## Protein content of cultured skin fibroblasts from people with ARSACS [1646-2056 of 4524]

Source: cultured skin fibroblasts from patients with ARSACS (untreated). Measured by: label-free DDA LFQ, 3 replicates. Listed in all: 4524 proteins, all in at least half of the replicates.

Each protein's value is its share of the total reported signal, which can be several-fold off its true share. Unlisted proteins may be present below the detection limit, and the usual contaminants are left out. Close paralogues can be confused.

Collagen alpha-1(II) chain (COL2A1): 87 ppm; Prolyl endopeptidase FAP (FAP): 86 ppm; Pyridoxal kinase (PDXK): 86 ppm; Collectin-12 (COLEC12): 86 ppm; Double-stranded RNA-specific adenosine deaminase (ADAR): 86 ppm; Cytochrome b-c1 complex subunit 7 (UQCRB): 86 ppm; V-type proton ATPase subunit C 1 (ATP6V1C1): 86 ppm; Follistatin-related protein 1 (FSTL1): 86 ppm; Endoplasmic reticulum transmembrane helix translocase (ATP13A1): 86 ppm; NADP-dependent malic enzyme (ME1): 86 ppm; Diacylglycerol kinase alpha (DGKA): 86 ppm; Thimet oligopeptidase (THOP1): 86 ppm; Oxysterol-binding protein-related protein 8 (OSBPL8): 86 ppm; Splicing factor 3B subunit 4 (SF3B4): 86 ppm.
BSD domain-containing protein 1 (BSDC1): 86 ppm; Syntaxin-binding protein 1 (STXBP1): 86 ppm; Ribonucleoside-diphosphate reductase subunit M2 (RRM2): 85 ppm; Fibroblast growth factor 2 (FGF2): 85 ppm; Transmembrane protein 263 (TMEM263): 85 ppm; Methionine aminopeptidase 2 (METAP2): 85 ppm; Leukocyte surface antigen CD47 (CD47): 85 ppm; Pyruvate dehydrogenase E1 component subunit alpha, somatic form, mitochondrial (PDHA1): 85 ppm; Thioredoxin-related transmembrane protein 2 (TMX2): 85 ppm; 40S ribosomal protein S15a (H3BN98): 85 ppm; Zinc finger CCCH-type antiviral protein 1 (ZC3HAV1): 85 ppm; Protein enabled homolog (ENAH): 85 ppm; Transforming growth factor-beta-induced protein ig-h3 (TGFBI): 85 ppm; Gamma-glutamyl hydrolase (GGH): 85 ppm.
Polyadenylate-binding protein 4 (PABPC4): 85 ppm; Dynein light chain Tctex-type 1 (DYNLT1): 85 ppm; Methionine aminopeptidase 1 (METAP1): 85 ppm; Syncoilin (SYNC): 85 ppm; Tyrosine-protein phosphatase non-receptor type 11 (PTPN11): 85 ppm; Small COPII coat GTPase SAR1B (SAR1B): 84 ppm; Deoxynucleoside triphosphate triphosphohydrolase SAMHD1 (SAMHD1): 84 ppm; LIM and cysteine-rich domains protein 1 (LMCD1): 84 ppm; Bcl-2-like protein 13 (BCL2L13): 84 ppm; E3 ubiquitin-protein ligase UBR4 (UBR4): 84 ppm; Serine/threonine-protein kinase 24 (STK24): 84 ppm; NADH dehydrogenase [ubiquinone] iron-sulfur protein 7, mitochondrial (NDUFS7): 84 ppm; Calcineurin subunit B type 1 (PPP3R1): 84 ppm; Vitamin K epoxide reductase complex subunit 1 (VKORC1): 83 ppm, detected in 2 of 3.
Integrin alpha-1 (ITGA1): 83 ppm; Anoctamin-10 (ANO10): 83 ppm; Integrin alpha-5 (ITGA5): 83 ppm; Tyrosine-protein phosphatase non-receptor type 1 (PTPN1): 83 ppm; Succinate dehydrogenase [ubiquinone] iron-sulfur subunit, mitochondrial (SDHB): 83 ppm; Ribonucleoside-diphosphate reductase large subunit (RRM1): 83 ppm; Protein FAM162A (FAM162A): 83 ppm; Lanosterol synthase (LSS): 82 ppm; Protein transport protein Sec24C (SEC24C): 82 ppm; Ras-related protein Ral-B (RALB): 82 ppm; Signal recognition particle subunit SRP68 (SRP68): 82 ppm; Peptidyl-tRNA hydrolase 2, mitochondrial (PTRH2): 82 ppm; RNA-binding protein FXR2 (FXR2): 82 ppm; EH domain-containing protein 3 (EHD3): 82 ppm.
ADP-ribosylation factor GTPase-activating protein 3 (ARFGAP3): 82 ppm; Ubiquitin-like protein 5 (UBL5): 82 ppm; Transcription elongation regulator 1 (TCERG1): 82 ppm; Secretory carrier-associated membrane protein 2 (SCAMP2): 82 ppm; Protein phosphatase 1G (PPM1G): 82 ppm; Protein phosphatase 1A (PPM1A): 82 ppm; Prolyl 3-hydroxylase 3 (P3H3): 82 ppm; 5'-3' exoribonuclease 2 (XRN2): 82 ppm; Methylosome protein WDR77 (WDR77): 81 ppm; 3-hydroxyisobutyrate dehydrogenase, mitochondrial (HIBADH): 81 ppm; Double-stranded RNA-binding protein Staufen homolog 1 (STAU1): 81 ppm; Leucine-rich repeat-containing protein 40 (LRRC40): 81 ppm; Chloride channel CLIC-like protein 1 (CLCC1): 81 ppm; Glycogen phosphorylase, liver form (PYGL): 81 ppm.
Protein MEMO1 (MEMO1): 81 ppm; ADP-dependent glucokinase (ADPGK): 81 ppm; Tyrosine-protein phosphatase non-receptor type 12 (PTPN12): 81 ppm; Protein PRRC2C (PRRC2C): 81 ppm; WD repeat-containing protein 82 (WDR82): 81 ppm; Transmembrane emp24 domain-containing protein 4 (TMED4): 81 ppm; Guanine nucleotide-binding protein G(i) subunit alpha-3 (GNAI3): 81 ppm; Unconventional myosin-XVIIIa (MYO18A): 80 ppm; Programmed cell death protein 10 (PDCD10): 80 ppm; ATP-dependent RNA helicase DDX39A (DDX39A): 80 ppm; Xaa-Pro aminopeptidase 1 (XPNPEP1): 80 ppm; Ethylmalonyl-CoA decarboxylase (ECHDC1): 80 ppm; Lysosomal acid phosphatase (ACP2): 80 ppm; AP-1 complex subunit gamma-1 (AP1G1): 79 ppm.
Protein LSM12 (LSM12): 79 ppm; C-Jun-amino-terminal kinase-interacting protein 4 (SPAG9): 79 ppm; Polyadenylate-binding protein 2 (PABPN1/BCL2L2): 79 ppm; Phosphatidylinositol transfer protein alpha isoform (PITPNA): 79 ppm; NADH dehydrogenase [ubiquinone] iron-sulfur protein 2, mitochondrial (NDUFS2): 79 ppm; Dystonin (DST): 79 ppm; Intraflagellar transport protein 25 homolog (IFT25): 79 ppm; Arf-GAP domain and FG repeat-containing protein 1 (AGFG1): 79 ppm; Uridine 5'-monophosphate synthase (UMPS): 78 ppm; Centrosomal protein of 135 kDa (CEP135): 78 ppm; Hepatoma-derived growth factor-related protein 2 (HDGFL2): 78 ppm; 3-mercaptopyruvate sulfurtransferase (MPST): 78 ppm; Transforming growth factor beta-1-induced transcript 1 protein (TGFB1I1): 78 ppm; E3 ubiquitin-protein ligase CHIP (STUB1): 78 ppm.
Plastin-2 (LCP1): 78 ppm; Fatty acid CoA ligase Acsl3 (ACSL3): 78 ppm; Nucleoprotein TPR (TPR): 78 ppm; N-sulphoglucosamine sulphohydrolase (SGSH): 78 ppm; Lon protease homolog, mitochondrial (LONP1): 78 ppm; Mitochondrial import inner membrane translocase subunit Tim9 (TIMM9): 78 ppm; WD repeat and FYVE domain-containing protein 1 (WDFY1): 78 ppm; Peptidyl-prolyl cis-trans isomerase FKBP7 (FKBP7): 78 ppm; Mitogen-activated protein kinase kinase kinase kinase 4 (MAP4K4): 77 ppm; Cytosolic purine 5'-nucleotidase (NT5C2): 77 ppm; Flotillin-1 (FLOT1): 77 ppm; Neuropilin-1 (NRP1): 77 ppm; Lysosomal alpha-mannosidase (MAN2B1): 77 ppm; Cytosolic iron-sulfur assembly component 2B (CIAO2B): 77 ppm.
BH3-interacting domain death agonist (BID): 77 ppm; Sodium-coupled neutral amino acid symporter 2 (SLC38A2): 77 ppm; Importin subunit alpha-7 (KPNA6/KPNA5): 77 ppm; Legumain (LGMN): 77 ppm; Galactokinase (GALK1): 77 ppm; Tight junction protein 1 (TJP1): 77 ppm; GTP-binding protein Rheb (RHEB): 77 ppm; Endoplasmic reticulum junction formation protein lunapark (LNPK): 77 ppm; Endoplasmic reticulum membrane protein complex subunit 7 (EMC7): 77 ppm; Stimulator of interferon genes protein (STING1): 77 ppm; Dynactin subunit 6 (DCTN6): 77 ppm; GRB10-interacting GYF protein 2 (GIGYF2): 77 ppm; [F-actin]-monooxygenase MICAL1 (MICAL1): 77 ppm; B-cell receptor-associated protein 29 (BCAP29): 77 ppm.
Protein NipSnap homolog 3A (NIPSNAP3A): 77 ppm; Signal recognition particle receptor subunit alpha (SRPRA): 76 ppm; Renin receptor (ATP6AP2): 76 ppm; UBX domain-containing protein 4 (UBXN4): 76 ppm; Monocarboxylate transporter 1 (SLC16A1): 76 ppm; Glycogen debranching enzyme (AGL): 76 ppm; Laminin subunit beta-1 (LAMB1): 76 ppm; Sorbitol dehydrogenase (SORD): 76 ppm; Arylsulfatase A (ARSA): 76 ppm; Endonuclease domain-containing 1 protein (ENDOD1): 76 ppm; Metaxin-1 (MTX1): 76 ppm; Rho guanine nucleotide exchange factor 18 (ARHGEF18): 76 ppm; Cleavage and polyadenylation specificity factor subunit 6 (CPSF6): 76 ppm; Delta(3,5)-Delta(2,4)-dienoyl-CoA isomerase, mitochondrial (ECH1): 76 ppm.
Cytochrome b-c1 complex subunit 8 (UQCRQ): 75 ppm; Retinol dehydrogenase 11 (RDH11): 75 ppm; Ribosomal protein S6 kinase alpha-3 (RPS6KA3): 75 ppm; Dynamin-like GTPase OPA1, mitochondrial (OPA1): 75 ppm; Carnitine O-acetyltransferase (CRAT): 75 ppm; Ribosomal L1 domain-containing protein 1 (RSL1D1): 75 ppm; Mitochondrial 2-oxoglutarate/malate carrier protein (SLC25A11): 75 ppm; Dipeptidyl peptidase 2 (DPP7): 75 ppm; SPATS2-like protein (SPATS2L): 75 ppm; Ribulose-phosphate 3-epimerase (RPE/RPEL1): 75 ppm; GTPase NRas (NRAS): 75 ppm; Cytoplasmic aconitate hydratase (ACO1): 74 ppm; NADH dehydrogenase [ubiquinone] 1 alpha subcomplex subunit 10, mitochondrial (NDUFA10): 74 ppm; Translin-associated protein X (TSNAX): 74 ppm.
Ankyrin repeat domain-containing protein 13A (ANKRD13A): 74 ppm; Ataxin-10 (ATXN10): 74 ppm; Transmembrane glycoprotein NMB (GPNMB): 74 ppm; H/ACA ribonucleoprotein complex subunit DKC1 (DKC1): 74 ppm; Tumor susceptibility gene 101 protein (TSG101): 74 ppm; RNA-binding protein 4 (RBM4/RBM4B): 74 ppm; ATP-dependent Clp protease proteolytic subunit, mitochondrial (CLPP): 74 ppm; Ubiquitin-conjugating enzyme E2 variant 2 (UBE2V2/UBE2V1): 74 ppm; Phospholipid hydroperoxide glutathione peroxidase GPX4 (GPX4): 74 ppm; Phosphomannomutase 2 (PMM2): 74 ppm; CYFIP-related Rac1 interactor B (CYRIB): 74 ppm; 2-hydroxyacyl-CoA lyase 2 (ILVBL): 74 ppm; Calcium load-activated calcium channel (TMCO1): 74 ppm; Aldehyde dehydrogenase X, mitochondrial (ALDH1B1): 74 ppm.
Cytochrome b-c1 complex subunit 9 (UQCR10): 74 ppm; Centrosomal protein of 170 kDa (CEP170): 74 ppm; Protein phosphatase methylesterase 1 (PPME1): 74 ppm; WD40 repeat-containing protein SMU1 (SMU1): 74 ppm; Nuclear ubiquitous casein and cyclin-dependent kinase substrate 1 (NUCKS1): 74 ppm; Ectonucleotide pyrophosphatase/phosphodiesterase family member 1 (ENPP1): 73 ppm; High mobility group protein B3 (HMGB3): 73 ppm; mRNA turnover protein 4 homolog (MRTO4): 73 ppm; Retinoid-inducible serine carboxypeptidase (SCPEP1): 73 ppm; NADH dehydrogenase [ubiquinone] iron-sulfur protein 8, mitochondrial (NDUFS8): 73 ppm; Rho-associated protein kinase 1 (ROCK1): 73 ppm; Synaptosomal-associated protein 23 (SNAP23): 73 ppm; Utrophin (UTRN): 73 ppm; Vinexin (SORBS3): 73 ppm.
Translation initiation factor eIF2B subunit beta (EIF2B2): 73 ppm; Aldehyde dehydrogenase family 3 member A2 (ALDH3A2): 73 ppm; Serpin B8 (SERPINB8): 73 ppm; Pre-B-cell leukemia transcription factor-interacting protein 1 (PBXIP1): 73 ppm; Dehydrogenase/reductase SDR family member 6 (BDH2): 73 ppm; Nexilin (NEXN): 73 ppm; Transmembrane 9 superfamily member 4 (TM9SF4): 73 ppm; Actin-binding protein WASF2 (WASF2): 73 ppm; PDZ domain-containing protein GIPC1 (GIPC1): 73 ppm; Phospholipase A-2-activating protein (PLAA): 73 ppm; Ras-related GTP-binding protein C (RRAGC/RRAGD): 72 ppm; RNA-binding protein 39 (RBM39): 72 ppm; Prefoldin subunit 5 (PFDN5): 72 ppm; Hemicentin-1 (HMCN1): 72 ppm.
Ubiquitin carboxyl-terminal hydrolase 15 (USP15): 72 ppm; Collagen alpha-1(V) chain (COL5A1): 72 ppm; Regulator of microtubule dynamics protein 1 (RMDN1): 72 ppm; Protein numb homolog (NUMB): 72 ppm; Guanine nucleotide-binding protein G(I)/G(S)/G(O) subunit gamma-2 (GNG2): 72 ppm, detected in 2 of 3; Collagen alpha-1(XXIV) chain (COL24A1): 72 ppm; Vacuole membrane protein 1 (VMP1): 72 ppm; Tubulin-specific chaperone D (TBCD): 72 ppm; Gamma-interferon-inducible protein 16 (IFI16): 71 ppm; Bifunctional coenzyme A synthase (COASY): 71 ppm; Golgi-resident adenosine 3',5'-bisphosphate 3'-phosphatase (BPNT2): 71 ppm; Breast cancer anti-estrogen resistance protein 1 (BCAR1): 71 ppm; 3'(2'),5'-bisphosphate nucleotidase 1 (BPNT1): 71 ppm; Huntingtin-interacting protein K (HYPK): 71 ppm.
Density-regulated protein (DENR): 71 ppm; Cell cycle and apoptosis regulator protein 2 (CCAR2): 71 ppm; Golgi-specific brefeldin A-resistance guanine nucleotide exchange factor 1 (GBF1): 71 ppm; MYG1 exonuclease (MYG1): 71 ppm; Alpha-1,3/1,6-mannosyltransferase ALG2 (ALG2): 71 ppm; Heme oxygenase 2 (HMOX2): 71 ppm; Discoidin, CUB and LCCL domain-containing protein 2 (DCBLD2): 71 ppm; Casein kinase II subunit alpha' (CSNK2A2): 71 ppm; SH3 and PX domain-containing protein 2B (SH3PXD2B): 71 ppm; MIF4G domain-containing protein (MIF4GD): 71 ppm; Pyridoxal-dependent decarboxylase domain-containing protein 1 (PDXDC1): 71 ppm; 2'-5'-oligoadenylate synthase 3 (OAS3): 70 ppm; Epidermal growth factor receptor substrate 15-like 1 (EPS15L1): 70 ppm; U2 small nuclear ribonucleoprotein B'' (SNRPB2): 70 ppm.
Reversion-inducing cysteine-rich protein with Kazal motifs (RECK): 70 ppm; NF-kappa-B essential modulator (IKBKG): 70 ppm; Succinate--CoA ligase [GDP-forming] subunit beta, mitochondrial (SUCLG2): 70 ppm; Rho-related GTP-binding protein RhoE (RND3): 70 ppm; PC4 and SFRS1-interacting protein (PSIP1): 70 ppm; WASH complex subunit 5 (WASHC5): 70 ppm; Damage-control phosphatase ARMT1 (ARMT1): 70 ppm; General transcription factor IIF subunit 1 (GTF2F1): 70 ppm; DNA topoisomerase 1 (TOP1): 70 ppm; N-alpha-acetyltransferase 50 (NAA50): 70 ppm; SLIT-ROBO Rho GTPase-activating protein 1 (SRGAP1): 70 ppm; Protein phosphatase inhibitor 2 (PPP1R2/PPP1R2B): 70 ppm; Filamin-binding LIM protein 1 (FBLIM1): 70 ppm; Dihydrolipoyllysine-residue acetyltransferase component of pyruvate dehydrogenase complex, mitochondrial (DLAT): 69 ppm.
Striatin-3 (STRN3): 69 ppm; PITH domain-containing protein 1 (PITHD1): 69 ppm; Calcium-binding protein 39 (CAB39): 69 ppm; Branched-chain-amino-acid aminotransferase, cytosolic (BCAT1): 69 ppm; Enoyl-CoA delta isomerase 1, mitochondrial (ECI1): 69 ppm; ADP-ribosylhydrolase ARH3 (ADPRS): 69 ppm; Sorting nexin-25 (SNX25): 69 ppm; NADH dehydrogenase [ubiquinone] 1 alpha subcomplex subunit 13 (NDUFA13): 69 ppm; Small glutamine-rich tetratricopeptide repeat-containing protein alpha (SGTA): 69 ppm; U6 snRNA-associated Sm-like protein LSm1 (LSM1): 69 ppm; Glucosamine-6-phosphate deaminase 1 (GNPDA1): 69 ppm, detected in 2 of 3; Cleavage stimulation factor subunit 3 (CSTF3): 69 ppm; Inorganic pyrophosphatase 2, mitochondrial (PPA2): 69 ppm; Stromal interaction molecule 1 (STIM1): 68 ppm.
HBS1-like protein (HBS1L): 68 ppm; Ras-related protein Rab-23 (RAB23): 68 ppm; Nucleoporin SEH1 (SEH1L): 68 ppm; Lymphokine-activated killer T-cell-originated protein kinase (PBK): 68 ppm; Protein jagunal homolog 1 (JAGN1): 68 ppm; Migration and invasion enhancer 1 (MIEN1): 68 ppm; GDP-L-fucose synthase (GFUS): 68 ppm; Involucrin (IVL): 68 ppm; Palmitoyl-protein thioesterase ABHD10, mitochondrial (ABHD10): 68 ppm; Type-1 angiotensin II receptor-associated protein (AGTRAP): 67 ppm; Ubiquitin-fold modifier-conjugating enzyme 1 (UFC1): 67 ppm; Lipid scramblase CLPTM1L (CLPTM1L): 67 ppm; Citron Rho-interacting kinase (CIT): 67 ppm; Cytochrome b-c1 complex subunit Rieske, mitochondrial (UQCRFS1/UQCRFS1P1): 67 ppm.
Mitochondrial import inner membrane translocase subunit TIM44 (TIMM44): 67 ppm; ATP-dependent RNA helicase DDX42 (DDX42): 67 ppm; Sorting nexin-18 (SNX18): 67 ppm; Hexokinase-2 (HK2): 67 ppm; Armadillo repeat-containing X-linked protein 3 (ARMCX3): 67 ppm; Protein CFAP20DC (CFAP20DC): 67 ppm; Methionine adenosyltransferase 2 subunit beta (MAT2B): 67 ppm; Glycerol-3-phosphate dehydrogenase, mitochondrial (GPD2): 67 ppm; Deoxycytidylate deaminase (DCTD): 67 ppm; Cullin-2 (CUL2): 67 ppm; Poly [ADP-ribose] polymerase 1 (PARP1): 66 ppm; Alpha-mannosidase 2 (MAN2A1): 66 ppm; DNA-directed RNA polymerases I, II, and III subunit RPABC3 (POLR2H): 66 ppm; Protein sel-1 homolog 1 (SEL1L): 66 ppm.
Lysosomal dipeptide transporter MFSD1 (MFSD1): 66 ppm; Sec1 family domain-containing protein 1 (SCFD1): 66 ppm; Protein diaphanous homolog 1 (DIAPH1): 66 ppm; Cdc42 effector protein 1 (CDC42EP1): 66 ppm; Rho guanine nucleotide exchange factor 17 (ARHGEF17): 66 ppm; Golgin subfamily A member 2 (GOLGA2): 66 ppm; Oxaloacetate tautomerase FAHD2A, mitochondrial (FAHD2A): 66 ppm; Nuclear autoantigenic sperm protein (NASP): 66 ppm; Methylosome subunit pICln (CLNS1A): 66 ppm; Motile sperm domain-containing protein 2 (MOSPD2): 66 ppm; Cytochrome c oxidase subunit 6B1 (COX6B1): 66 ppm; Translation initiation factor eIF2B subunit gamma (EIF2B3): 66 ppm; WASH complex subunit 2A (WASHC2A/WASHC2C): 66 ppm; Ras-related protein Rab-34 (RAB34): 66 ppm.
Actin-related protein 10 (ACTR10): 66 ppm; Death-associated protein 1 (DAP): 65 ppm; DnaJ homolog subfamily B member 1 (DNAJB1): 65 ppm; 3-ketodihydrosphingosine reductase (KDSR): 65 ppm; Protein NDRG3 (NDRG3): 65 ppm; Peroxisomal acyl-coenzyme A oxidase 1 (ACOX1): 65 ppm; Serine/arginine-rich splicing factor 5 (SRSF5): 65 ppm; UV excision repair protein RAD23 homolog A (RAD23A): 65 ppm; Metalloproteinase inhibitor 3 (TIMP3): 65 ppm; DnaJ homolog subfamily C member 7 (DNAJC7): 65 ppm; Thioredoxin reductase-like selenoprotein T (SELENOT): 65 ppm; COMM domain-containing protein 4 (COMMD4): 65 ppm; Ras-related protein Rap-2c (RAP2C): 65 ppm; Nuclear pore glycoprotein p62 (NUP62): 65 ppm.
Engulfment and cell motility protein 2 (ELMO2): 65 ppm; FMR1-interacting protein NUFIP2 (NUFIP2): 65 ppm; Ubiquitin/ISG15-conjugating enzyme E2 L6 (UBE2L6): 65 ppm; Cytochrome c oxidase subunit 7C, mitochondrial (COX7C): 65 ppm; Alpha-1,3-mannosyl-glycoprotein 2-beta-N-acetylglucosaminyltransferase (MGAT1): 65 ppm; ATP-binding cassette sub-family F member 2 (ABCF2): 65 ppm; Retinoblastoma-associated protein (RB1): 65 ppm; OCIA domain-containing protein 1 (OCIAD1): 65 ppm; Nuclear autoantigen Sp-100 (SP100): 65 ppm; Insulin-like growth factor 2 mRNA-binding protein 2 (IGF2BP2): 65 ppm; Ubiquitin domain-containing protein UBFD1 (UBFD1): 64 ppm; Importin-9 (IPO9): 64 ppm; GTP-binding protein 4 (GTPBP4): 64 ppm; Coiled-coil domain-containing protein 124 (CCDC124): 64 ppm.
Stromal cell-derived factor 2-like protein 1 (SDF2L1): 64 ppm; Transcription and mRNA export factor ENY2 (ENY2): 64 ppm; E3 ubiquitin-protein ligase PPP1R11 (PPP1R11): 64 ppm; Large proline-rich protein BAG6 (BAG6): 64 ppm; AH receptor-interacting protein (AIP): 64 ppm; Ataxin-2-like protein (ATXN2L): 64 ppm; Solute carrier family 2, facilitated glucose transporter member 1 (SLC2A1): 64 ppm; Dipeptidyl peptidase 1 (CTSC): 64 ppm; Alpha-ketoglutarate-dependent dioxygenase FTO (FTO): 64 ppm; V-type proton ATPase subunit H (ATP6V1H): 64 ppm; 5'-AMP-activated protein kinase subunit gamma-1 (PRKAG1): 64 ppm; Charged multivesicular body protein 5 (CHMP5): 63 ppm; Alpha-adducin (ADD1): 63 ppm; Protein ZNRD2 (ZNRD2): 63 ppm.
Nuclear pore complex protein Nup214 (NUP214): 63 ppm; Protein transport protein Sec24A (SEC24A): 63 ppm; Protein Niban 1 (NIBAN1): 63 ppm; Transcription elongation factor A protein-like 3 (TCEAL3/TCEAL5/TCEAL6): 63 ppm; ADP-ribosylation factor GTPase-activating protein 1 (ARFGAP1): 63 ppm; Mapk-regulated corepressor-interacting protein 1 (MCRIP1): 63 ppm; Elongator complex protein 1 (ELP1): 63 ppm; DNA topoisomerase 2-alpha (TOP2A): 63 ppm; Sigma non-opioid intracellular receptor 1 (SIGMAR1): 62 ppm; Urokinase plasminogen activator surface receptor (PLAUR): 62 ppm; Fructose-2,6-bisphosphatase TIGAR (TIGAR): 62 ppm; Flotillin-2 (FLOT2): 62 ppm; Coiled-coil domain-containing protein 22 (CCDC22): 62 ppm; Neurolysin, mitochondrial (NLN): 62 ppm.
CCHC-type zinc finger nucleic acid binding protein (CNBP): 62 ppm; TBC1 domain family member 23 (TBC1D23): 62 ppm; Anthrax toxin receptor 1 (ANTXR1): 62 ppm; DNA dC->dU-editing enzyme APOBEC-3C (APOBEC3C): 62 ppm; Cell division cycle 5-like protein (CDC5L): 62 ppm; Adenosine 5'-monophosphoramidase HINT2 (HINT2): 62 ppm; Delta-1-pyrroline-5-carboxylate dehydrogenase, mitochondrial (ALDH4A1): 61 ppm; POU domain, class 2, transcription factor 2 (POU2F2/POU2F1): 61 ppm; Exportin-T (XPOT): 61 ppm; Peptidyl-prolyl cis-trans isomerase G (PPIG): 61 ppm; Tetratricopeptide repeat protein 9C (TTC9C): 61 ppm; Cation-independent mannose-6-phosphate receptor (IGF2R): 61 ppm; Leucine zipper transcription factor-like protein 1 (LZTFL1): 61 ppm; Replication protein A 32 kDa subunit (RPA2): 61 ppm.
NADH dehydrogenase [ubiquinone] 1 beta subcomplex subunit 5, mitochondrial (NDUFB5): 61 ppm; Ubiquitin-conjugating enzyme E2 H (UBE2H): 61 ppm; Enhancer of mRNA-decapping protein 4 (EDC4): 61 ppm; Signal transducer and activator of transcription 6 (STAT6): 61 ppm; Ketosamine-3-kinase (FN3KRP): 61 ppm; Cytosolic 10-formyltetrahydrofolate dehydrogenase (ALDH1L1): 61 ppm; Partner of Y14 and mago (PYM1): 61 ppm; Prostaglandin E synthase 2 (PTGES2): 61 ppm; Complement C4-B (C4B/C4A): 61 ppm; NADH dehydrogenase [ubiquinone] iron-sulfur protein 5 (NDUFS5): 61 ppm; Rho guanine nucleotide exchange factor 2 (ARHGEF2): 61 ppm; Arylsulfatase B (ARSB): 61 ppm; DNA replication licensing factor MCM7 (MCM7): 61 ppm; Putative hydrolase DDAH2 (DDAH2): 61 ppm.
Pleckstrin homology domain-containing family O member 2 (PLEKHO2): 61 ppm; All-trans-retinol 13,14-reductase (RETSAT): 61 ppm; E3 ubiquitin-protein ligase RNF213 (RNF213): 61 ppm; Protein YIF1B (YIF1B): 61 ppm; MICOS complex subunit MIC13 (MICOS13): 60 ppm; Pre-mRNA-processing factor 40 homolog A (PRPF40A): 60 ppm; Ubiquitin-conjugating enzyme E2 E3 (UBE2E3/UBE2E2/UBE2E1): 60 ppm; Splicing factor 3A subunit 3 (SF3A3): 60 ppm; Mitogen-activated protein kinase 14 (MAPK14): 60 ppm; Asparagine synthetase [glutamine-hydrolyzing] (ASNS): 60 ppm; Vacuolar protein sorting-associated protein 16 homolog (VPS16): 60 ppm; Peroxisomal membrane protein PEX14 (PEX14): 60 ppm; Deoxycytidine kinase (DCK): 60 ppm; NudC domain-containing protein 1 (NUDCD1): 60 ppm.
Dedicator of cytokinesis protein 7 (DOCK7): 60 ppm; Vacuolar protein sorting-associated protein 4A (VPS4A): 60 ppm; Serine/threonine-protein phosphatase 4 catalytic subunit (PPP4C): 60 ppm; NPC intracellular cholesterol transporter 1 (NPC1): 60 ppm; Peptidyl-prolyl cis-trans isomerase-like 3 (PPIL3): 59 ppm; Fibronectin type-III domain-containing protein 3A (FNDC3A): 59 ppm; Gap junction alpha-1 protein (GJA1): 59 ppm; Vitamin K epoxide reductase complex subunit 1-like protein 1 (VKORC1L1): 59 ppm; Nectin-3 (NECTIN3): 59 ppm; Calcineurin B homologous protein 1 (CHP1): 59 ppm; Echinoderm microtubule-associated protein-like 2 (EML2): 59 ppm; Outer mitochondrial transmembrane helix translocase (ATAD1): 59 ppm; Saccharopine dehydrogenase-like oxidoreductase (SCCPDH): 59 ppm; Trafficking protein particle complex subunit 3 (TRAPPC3): 59 ppm.
Apoptotic chromatin condensation inducer in the nucleus (ACIN1): 59 ppm; Pyrroline-5-carboxylate reductase 1, mitochondrial (PYCR1): 59 ppm; A-kinase anchor protein 12 (AKAP12): 59 ppm; Microtubule-associated protein 1S (MAP1S): 59 ppm; Oxaloacetate tautomerase FAHD1, mitochondrial (FAHD1): 58 ppm.